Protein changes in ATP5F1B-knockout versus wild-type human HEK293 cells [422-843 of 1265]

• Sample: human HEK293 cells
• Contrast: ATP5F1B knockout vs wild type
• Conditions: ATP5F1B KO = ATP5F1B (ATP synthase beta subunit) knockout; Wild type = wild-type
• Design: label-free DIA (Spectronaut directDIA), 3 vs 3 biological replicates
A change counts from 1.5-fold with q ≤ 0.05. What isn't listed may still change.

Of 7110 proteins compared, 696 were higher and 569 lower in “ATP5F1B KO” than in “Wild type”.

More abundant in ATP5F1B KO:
gene	accession	fold_change	consistent_replicates
CLDN1	O95832	2.2x	3/3
PKIB	Q9C010	2.2x	3/3
ITGA5	P08648	2.2x	3/3
MYL12B/MYL12A	O14950	2.2x	3/3
STBD1	O95210	2.2x	3/3
SLC39A7	Q92504	2.2x	3/3
CROT	Q9UKG9	2.2x	3/3
MGARP	Q8TDB4	2.2x	3/3
SLC38A10	Q9HBR0	2.2x	3/3
FKBP11	Q9NYL4	2.2x	3/3
THBS1	P07996	2.2x	3/3
TUBB6	Q9BUF5	2.2x	3/3
CIT	O14578	2.2x	3/3
PDIA5	Q14554	2.2x	3/3
H6PD	O95479	2.2x	3/3
KSR1	Q8IVT5	2.1x	3/3
UACA	Q9BZF9	2.1x	3/3
HOMER3	Q9NSC5	2.1x	3/3
LMNA	P02545	2.1x	3/3
HEXA	P06865	2.1x	3/3
PLIN3	O60664	2.1x	3/3
MYL6	P60660	2.1x	3/3
CEP44	Q9C0F1	2.1x	3/3
DHCR24	Q15392	2.1x	3/3
ARSA	P15289	2.1x	3/3
SMPD1	P17405	2.1x	3/3
TSTD1	Q8NFU3	2.1x	3/3
ACTN4	O43707	2.1x	3/3
TJP2	Q9UDY2	2.1x	3/3
NMNAT1	Q9HAN9	2.1x	3/3
COL6A2	P12110	2.1x	3/3
PLOD3	O60568	2.1x	3/3
PTPN6	P29350	2x	3/3
TTC39A	Q5SRH9	2x	3/3
DRAM2	Q6UX65	2x	3/3
LPP	Q93052	2x	3/3
GANAB	Q14697	2x	3/3
SLC17A5	Q9NRA2	2x	3/3
DOCK6	Q96HP0	2x	3/3
SLCO4C1	Q6ZQN7	2x	2/2
HSPA2	P54652	2x	3/3
MAPRE3	Q9UPY8	2x	3/3
RUNX1	Q01196	2x	3/3
FAS	P25445	2x	3/3
PRAF2	O60831	2x	3/3
PLOD2	O00469	2x	3/3
HEXB	P07686	2x	3/3
CKAP2L	Q8IYA6	2x	3/3
SAYSD1	Q9NPB0	2x	3/3
SV2A	Q7L0J3	2x	3/3
PSMD5	Q16401	2x	3/3
POFUT2	Q9Y2G5	2x	3/3
SEPTIN10	Q9P0V9	2x	3/3
ASL	P04424	2x	3/3
MANBA	O00462	2x	3/3
MOXD1	Q6UVY6	2x	3/3
PHYH	O14832	2x	3/3
ADGRG6	Q86SQ4	2x	3/3
CORO1A	P31146	2x	3/3
LCP1	P13796	2x	3/3
TRIOBP	Q9H2D6	2x	3/3
ARPC1B	O15143	1.9x	3/3
ITPRIP	Q8IWB1	1.9x	3/3
HMGCL	P35914	1.9x	3/3
BAG3	O95817	1.9x	3/3
PLXNA3	P51805	1.9x	3/3
GALNT2	Q10471	1.9x	3/3
MFSD6	Q6ZSS7	1.9x	3/3
UGGT2	Q9NYU1	1.9x	3/3
SLC1A4	P43007	1.9x	3/3
PALM2AKAP2	Q9Y2D5	1.9x	3/3
EMC9	Q9Y3B6	1.9x	3/3
B3GAT3	O94766	1.9x	3/3
EML3	Q32P44	1.9x	3/3
LARP6	Q9BRS8	1.9x	3/3
QPCTL	Q9NXS2	1.9x	3/3
VAMP8	Q9BV40	1.9x	3/3
TAX1BP3	O14907	1.9x	3/3
FAH	P16930	1.9x	3/3
TMBIM1	Q969X1	1.9x	3/3
NPC1	O15118	1.9x	3/3
AS3MT	Q9HBK9	1.9x	3/3
PURB	Q96QR8	1.9x	3/3
CAP2	P40123	1.9x	3/3
SH3KBP1	Q96B97	1.9x	3/3
KDSR	Q06136	1.9x	3/3
MAN2C1	Q9NTJ4	1.9x	3/3
HLA-B	P01889	1.9x	3/3
TANK	Q92844	1.9x	3/3
ENPP4	Q9Y6X5	1.9x	3/3
ERMP1	Q7Z2K6	1.9x	3/3
ENO2	P09104	1.9x	3/3
PTER	Q96BW5	1.9x	3/3
SEZ6L2	Q6UXD5	1.9x	3/3
GNS	P15586	1.9x	3/3
CDC42EP1	Q00587	1.9x	3/3
KIF13B	Q9NQT8	1.9x	3/3
PIMREG	Q9BSJ6	1.9x	3/3
UGP2	Q16851	1.9x	3/3
PBXIP1	Q96AQ6	1.9x	3/3
GBE1	Q04446	1.9x	3/3
CAPN2	P17655	1.9x	3/3
CPT2	P23786	1.9x	3/3
ABLIM1	O14639	1.9x	3/3
MELTF	P08582	1.9x	3/3
PPCDC	Q96CD2	1.8x	3/3
CRELD1	Q96HD1	1.8x	3/3
FOXP1	Q9H334	1.8x	2/2
GBA1	P04062	1.8x	3/3
SYNM	O15061	1.8x	3/3
LIG4	P49917	1.8x	3/3
MCFD2	Q8NI22	1.8x	3/3
CMTM3	Q96MX0	1.8x	2/2
CEP68	Q76N32	1.8x	3/3
STX3	Q13277	1.8x	3/3
ULBP2	Q9BZM5	1.8x	3/3
ACTA2	P62736	1.8x	3/3
SH3BGRL3	Q9H299	1.8x	3/3
PLS3	P13797	1.8x	3/3
CTSZ	Q9UBR2	1.8x	3/3
PXN	P49023	1.8x	3/3
LMAN2L	Q9H0V9	1.8x	3/3
SLC25A16	P16260	1.8x	3/3
SELENOF	O60613	1.8x	3/3
MYL6B	P14649	1.8x	3/3
GPX1	P07203	1.8x	3/3
ATP2B4	P23634	1.8x	3/3
ACOX1	Q15067	1.8x	3/3
CHPF2	Q9P2E5	1.8x	3/3
ACAA2	P42765	1.8x	3/3
PON2	Q15165	1.8x	3/3
MPRIP	Q6WCQ1	1.8x	3/3
STXBP2	Q15833	1.8x	3/3
DCK	P27707	1.8x	3/3
TMEM205	Q6UW68	1.8x	3/3
CZIB	Q9NWV4	1.8x	3/3
WIPF1	O43516	1.8x	3/3
STING1	Q86WV6	1.8x	3/3
GAS2L3	Q86XJ1	1.8x	3/3
CLGN	O14967	1.8x	3/3
CD63	P08962	1.8x	3/3
DXO	O77932	1.8x	3/3
AAK1	Q2M2I8	1.8x	3/3
SNX24	Q9Y343	1.8x	3/3
DLGAP4	Q9Y2H0	1.8x	3/3
WDR37	Q9Y2I8	1.8x	3/3
HID1	Q8IV36	1.8x	3/3
ACSF2	Q96CM8	1.8x	3/3
FAM177A1	Q8N128	1.8x	3/3
TRIM56	Q9BRZ2	1.8x	3/3
SQOR	Q9Y6N5	1.8x	3/3
NEK3	P51956	1.8x	2/2
RAB4B	P61018	1.8x	3/3
BCAM	P50895	1.8x	3/3
HJURP	Q8NCD3	1.8x	3/3
TANC2	Q9HCD6	1.8x	3/3
ART3	Q13508	1.8x	2/2
ARHGEF2	Q92974	1.8x	3/3
MRS2	Q9HD23	1.8x	3/3
TMOD1	P28289	1.8x	3/3
GLB1	P16278	1.7x	3/3
DNASE2	O00115	1.7x	3/3
DPYSL3	Q14195	1.7x	3/3
KIFC1	Q9BW19	1.7x	3/3
Q6ZSR9	Q6ZSR9	1.7x	3/3
MEF2A	Q02078	1.7x	3/3
PPP1R12A	O14974	1.7x	3/3
ITGB1	P05556	1.7x	3/3
COQ10B	Q9H8M1	1.7x	3/3
KIF2C	Q99661	1.7x	3/3
EPHA2	P29317	1.7x	3/3
FLNB	O75369	1.7x	3/3
TANC1	Q9C0D5	1.7x	3/3
PALM	O75781	1.7x	3/3
RGL2	O15211	1.7x	3/3
KANK2	Q63ZY3	1.7x	3/3
P3H3	Q8IVL6	1.7x	3/3
SLC25A25	Q6KCM7	1.7x	3/3
HDAC8	Q9BY41	1.7x	3/3
FGD4	Q96M96	1.7x	3/3
LGALS8	O00214	1.7x	3/3
CAV1	Q03135	1.7x	3/3
MYO18A	Q92614	1.7x	3/3
TMEM35B	Q8NCS4	1.7x	3/3
TRIP10	Q15642	1.7x	3/3
LETMD1	Q6P1Q0	1.7x	3/3
LAMP2	P13473	1.7x	3/3
TMEM87B	Q96K49	1.7x	3/3
GALE	Q14376	1.7x	3/3
HYI	Q5T013	1.7x	3/3
RNF5	Q99942	1.7x	3/3
RIC1	Q4ADV7	1.7x	2/2
CACHD1	Q5VU97	1.7x	3/3
MTM1	Q13496	1.7x	3/3
REEP3	Q6NUK4	1.7x	3/3
MAP1B	P46821	1.7x	3/3
SHCBP1	Q8NEM2	1.7x	3/3
SEPTIN8	Q92599	1.7x	3/3
AKAP12	Q02952	1.7x	3/3
CUEDC2	Q9H467	1.7x	3/3
ACYP2	P14621	1.7x	3/3
PDLIM1	O00151	1.7x	3/3
GGH	Q92820	1.7x	3/3
RAB3B	P20337	1.7x	3/3
TAB2	Q9NYJ8	1.7x	3/3
PRC1	O43663	1.7x	3/3
ALG10/ALG10B	Q5BKT4	1.7x	3/3
TOR2A	Q5JU69	1.7x	3/3
FKBP9	O95302	1.7x	3/3
TPD52L1	Q16890	1.7x	3/3
ERP44	Q9BS26	1.7x	3/3

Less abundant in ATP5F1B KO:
symbol	protein_id	fold_change	consistent_replicates
MRPS6	P82932	2.2x	3/3
MRPL32	Q9BYC8	2.2x	3/3
MRPS30	Q9NP92	2.2x	3/3
NDUFAF7	Q7L592	2.2x	3/3
GJA1	P17302	2.2x	3/3
MRPL40	Q9NQ50	2.2x	3/3
ADISSP	Q9GZN8	2.2x	3/3
ZNF711	Q9Y462	2.2x	3/3
SCML1	Q9UN30	2.2x	3/3
NDUFA11	Q86Y39	2.2x	3/3
ENDOG	Q14249	2.2x	3/3
UNG	P13051	2.2x	3/3
NDUFB10	O96000	2.2x	3/3
DLD	P09622	2.2x	3/3
GUF1	Q8N442	2.2x	3/3
CTU1	Q7Z7A3	2.2x	3/3
TRMU	O75648	2.2x	3/3
NDUFB3	O43676	2.2x	3/3
MRPS33	Q9Y291	2.2x	3/3
MRPL47	Q9HD33	2.2x	3/3
IREB2	P48200	2.2x	3/3
UBXN2A	P68543	2.2x	2/2
CDCA7L	Q96GN5	2.2x	3/3
NDFIP1	Q9BT67	2.2x	3/3
NRCAM	Q92823	2.2x	3/3
SCARB1	Q8WTV0	2.2x	3/3
MRPL37	Q9BZE1	2.2x	3/3
FADS1	O60427	2.2x	3/3
COX4I1	P13073	2.1x	3/3
MRPS7	Q9Y2R9	2.1x	3/3
UQCRC2	P22695	2.1x	3/3
CDKN2AIPNL	Q96HQ2	2.1x	3/3
MRPS18C	Q9Y3D5	2.1x	3/3
MRPL4	Q9BYD3	2.1x	3/3
MALSU1	Q96EH3	2.1x	3/3
MRPS28	Q9Y2Q9	2.1x	3/3
PPTC7	Q8NI37	2.1x	3/3
FASTKD5	Q7L8L6	2.1x	3/3
COQ9	O75208	2.1x	3/3
SLC7A5	Q01650	2.1x	3/3
MRPS18B	Q9Y676	2.1x	3/3
DCTPP1	Q9H773	2.1x	3/3
MRPL24	Q96A35	2.1x	3/3
MRPS17	Q9Y2R5	2.1x	3/3
HOXC9	P31274	2.1x	3/3
MRPS5	P82675	2.1x	3/3
NOA1	Q8NC60	2.1x	3/3
EOLA1/EOLA2	Q8TE69	2.1x	2/2
MRPS14	O60783	2.1x	3/3
NUBPL	Q8TB37	2.1x	3/3
MTERF4	Q7Z6M4	2.1x	2/2
PLD6	Q8N2A8	2.1x	2/2
ACAD10	Q6JQN1	2.1x	3/3
CXCR4	P61073	2.1x	3/3
GABARAPL2	P60520	2.1x	3/3
D2HGDH	Q8N465	2.1x	3/3
MRPS21	P82921	2x	3/3
CKB	P12277	2x	3/3
TFAP4	Q01664	2x	3/3
SDC2	P34741	2x	3/3
WDR6	Q9NNW5	2x	3/3
HMGCS1	Q01581	2x	3/3
CCDC85C	A6NKD9	2x	3/3
TERF2	Q15554	2x	3/3
MRPL50	Q8N5N7	2x	3/3
PRR3	P79522	2x	3/3
MRPL43	Q8N983	2x	3/3
HOXC13	P31276	2x	3/3
CDK5RAP1	Q96SZ6	2x	3/3
DHRS2	Q13268	2x	2/2
DAP3	P51398	2x	3/3
MRPS9	P82933	2x	3/3
TARBP1	Q13395	2x	3/3
NDUFS3	O75489	2x	3/3
SALL1	Q9NSC2	2x	3/3
NOB1	Q9ULX3	2x	3/3
MRPS35	P82673	2x	3/3
NOL12	Q9UGY1	2x	3/3
MRPS25	P82663	2x	3/3
FASN	P49327	2x	3/3
CDK6	Q00534	2x	3/3
MRPS2	Q9Y399	2x	3/3
MRPL9	Q9BYD2	2x	3/3
HOXB9	P17482	2x	3/3
NDUFS2	O75306	2x	3/3
NDUFS8	O00217	2x	3/3
MRPL15	Q9P015	2x	3/3
MRPL46	Q9H2W6	2x	3/3
MRPL42	Q9Y6G3	2x	3/3
GFM1	Q96RP9	2x	3/3
CISD1	Q9NZ45	2x	3/3
MRPL44	Q9H9J2	2x	3/3
CLCN5	P51795	2x	3/3
DMD	P11532	2x	3/3
MRPS34	P82930	2x	3/3
MTFP1	Q9UDX5	2x	3/3
CCDC86	Q9H6F5	2x	3/3
AHCY	P23526	1.9x	3/3
SIRT3	Q9NTG7	1.9x	3/3
MRPL22	Q9NWU5	1.9x	3/3
COQ8B	Q96D53	1.9x	3/3
SCO2	O43819	1.9x	3/3
ATPAF1	Q5TC12	1.9x	3/3
PUSL1	Q8N0Z8	1.9x	3/3
COX5A	P20674	1.9x	3/3
NDUFA5	Q16718	1.9x	3/3
DIPK1B	Q5VUD6	1.9x	2/2
NPTX1	Q15818	1.9x	3/3
UQCC4	Q4G0I0	1.9x	3/3
ALKBH2	Q6NS38	1.9x	2/2
CD320	Q9NPF0	1.9x	3/3
MRPL39	Q9NYK5	1.9x	3/3
HSCB	Q8IWL3	1.9x	3/3
NDUFB6	O95139	1.9x	3/3
MRI1	Q9BV20	1.9x	3/3
NUDT8	Q8WV74	1.9x	3/3
GLA	P06280	1.9x	3/3
CTU2	Q2VPK5	1.9x	3/3
NDUFS7	O75251	1.9x	3/3
DAPK1	P53355	1.9x	3/3
WARS2	Q9UGM6	1.9x	3/3
PDCD4	Q53EL6	1.9x	3/3
ACTR5	Q9H9F9	1.9x	3/3
MCEE	Q96PE7	1.9x	3/3
KNOP1	Q1ED39	1.9x	3/3
THUMPD3	Q9BV44	1.9x	3/3
TIMM8B	Q9Y5J9	1.9x	3/3
CIAPIN1	Q6FI81	1.9x	3/3
MTERF3	Q96E29	1.9x	3/3
SSNA1	O43805	1.9x	3/3
TSPAN6	O43657	1.8x	3/3
NFS1	Q9Y697	1.8x	3/3
ACD	Q96AP0	1.8x	3/3
FOXRED1	Q96CU9	1.8x	3/3
SLC25A1	P53007	1.8x	3/3
MKKS	Q9HB66	1.8x	3/3
EARS2	Q5JPH6	1.8x	3/3
MRPS15	P82914	1.8x	3/3
DARS2	Q6PI48	1.8x	3/3
RBBP9	O75884	1.8x	3/3
NOP53	Q9NZM5	1.8x	3/3
BACE2	Q9Y5Z0	1.8x	3/3
TUFM	P49411	1.8x	3/3
HIRA	P54198	1.8x	3/3
HOXA10	P31260	1.8x	3/3
MCAT	Q8IVS2	1.8x	3/3
LGR4	Q9BXB1	1.8x	2/2
CCDC138	Q96M89	1.8x	2/2
HMOX2	P30519	1.8x	3/3
ACOT1	Q86TX2	1.8x	3/3
THAP11	Q96EK4	1.8x	3/3
ARL2BP	Q9Y2Y0	1.8x	3/3
CHEK2	O96017	1.8x	3/3
ZNF48	Q96MX3	1.8x	3/3
NSDHL	Q15738	1.8x	3/3
MRPS27	Q92552	1.8x	3/3
SLC7A6OS	Q96CW6	1.8x	2/2
TERF2IP	Q9NYB0	1.8x	3/3
KLHL13	Q9P2N7	1.8x	3/3
UQCRC1	P31930	1.8x	3/3
MPI	P34949	1.8x	3/3
MRPS10	P82664	1.8x	3/3
MTIF3	Q9H2K0	1.8x	3/3
RTN4IP1	Q8WWV3	1.8x	3/3
UQCRQ	O14949	1.8x	3/3
MVD	P53602	1.8x	3/3
DPH1	Q9BZG8	1.8x	3/3
ZNF740	Q8NDX6	1.8x	3/3
GLDC	P23378	1.8x	3/3
GSTA4	O15217	1.8x	3/3
POT1	Q9NUX5	1.8x	2/2
HMGA1	P17096	1.8x	3/3
CARMIL2	Q6F5E8	1.8x	2/2
RTKN	Q9BST9	1.8x	3/3
MRPS22	P82650	1.8x	3/3
COQ7	Q99807	1.8x	3/3
MPST	P25325	1.8x	3/3
EEF1AKMT4/EEF1AKMT4-ECE2	P0DPD7	1.8x	2/2
YARS2	Q9Y2Z4	1.8x	3/3
ZCRB1	Q8TBF4	1.8x	3/3
MTMR4	Q9NYA4	1.8x	2/2
SLC6A6	P31641	1.8x	3/3
DCAF16	Q9NXF7	1.8x	2/2
PDF	Q9HBH1	1.8x	2/2
GNB1L	Q9BYB4	1.8x	3/3
SLC7A2	P52569	1.8x	3/3
MRPL2	Q5T653	1.8x	3/3
STXBP6	Q8NFX7	1.8x	2/2
PTCD3	Q96EY7	1.7x	3/3
MPG	P29372	1.7x	3/3
MAPK12	P53778	1.7x	3/3
PMM1	Q92871	1.7x	2/2
TSPYL1	Q9H0U9	1.7x	3/3
MRPS31	Q92665	1.7x	3/3
MRPL51	Q4U2R6	1.7x	2/2
ACAD8	Q9UKU7	1.7x	2/2
ZBED4	O75132	1.7x	2/2
ZNHIT1	O43257	1.7x	3/3
MMAB	Q96EY8	1.7x	3/3
CUSTOS	Q96C57	1.7x	3/3
FREM2	Q5SZK8	1.7x	3/3
RIOX1	Q9H6W3	1.7x	3/3
TELO2	Q9Y4R8	1.7x	3/3
GTPBP3	Q969Y2	1.7x	3/3
XPNPEP3	Q9NQH7	1.7x	3/3
TRMT112	Q9UI30	1.7x	3/3
MRPS16	Q9Y3D3	1.7x	3/3
TRUB2	O95900	1.7x	2/2
DESI1	Q6ICB0	1.7x	3/3
GFM2	Q969S9	1.7x	3/3
GMEB2	Q9UKD1	1.7x	3/3